== ZNF282, Zinc finger protein 282, Homo sapiens ==

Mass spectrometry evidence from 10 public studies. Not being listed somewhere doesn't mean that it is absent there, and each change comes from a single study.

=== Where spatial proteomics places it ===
nucleus | NCI-H2009 cells

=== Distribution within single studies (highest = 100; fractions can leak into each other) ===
HCC1937 cells 100, HCC2157 cells 60, HCC1599 cells 56, SUM185PE cells 54, down to BT-549 cells 40

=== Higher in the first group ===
human HEK293T cells | MG132 vs DMSO in complete medium | 4.2x (n=4)
human HEK293T cells | MG132 vs DMSO in cysteine-free medium | 5.2x (n=4)
human HFFF-TERT fibroblasts | MG132 (from 2 h after infection) vs no MG132, in vaccinia virus infection at 12 h | 2.5x (n=3)
human MCF7 breast cancer cells | tamoxifen-resistant (TAMR) vs parental, both serum-starved and unstimulated | 2x (n=3)

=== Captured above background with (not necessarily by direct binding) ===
anti-GFP pull-downs from human HEK293T cells transiently expressing GFP-fusion proteins | GFP-TRIB3 C-terminal deletion pull-down vs GFP alone | quantified only in TRIB3 dC (n=3)
streptavidin pull-downs of biotinylated proteins from human HEK293T cells expressing miniTurbo fusions | ZNF746 miniTurbo pull-down (DMSO) vs NLS-miniTurbo control | quantified only in ZNF746 DMSO (n=3)
native mononucleosome chromatin immunoprecipitates from human HEK293T cells | VPS72 antibody IP vs GFP antibody IP | quantified only in VPS72 IP (n=2)
human NCI-H69 small cell lung cancer cells | EZH2 ProtA-TurboID vs IgG control, after DMSO | 2.3x (n=3)

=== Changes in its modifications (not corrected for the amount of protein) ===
S319 phosphorylation (Q9UDV7): human ML-1 cells | 10% serum (10 min) vs untreated | 6.4x lower (n=4)